== Chlorocebus sabaeus AQR (RNA helicase aquarius) ==

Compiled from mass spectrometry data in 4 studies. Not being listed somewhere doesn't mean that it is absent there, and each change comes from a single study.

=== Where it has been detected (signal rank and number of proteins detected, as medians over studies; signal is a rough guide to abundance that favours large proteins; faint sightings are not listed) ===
- Vero E6 cells — rank 680 of 5100 (2 studies, 680 to 690)
- Vero E6 cells (Chlorocebus sabaeus with Severe acute respiratory syndrome coronavirus 2) — rank 860 of 4400 (3 studies, 750 to 1700)
- COS-7 cells — rank 1500 of 7900 (1 study)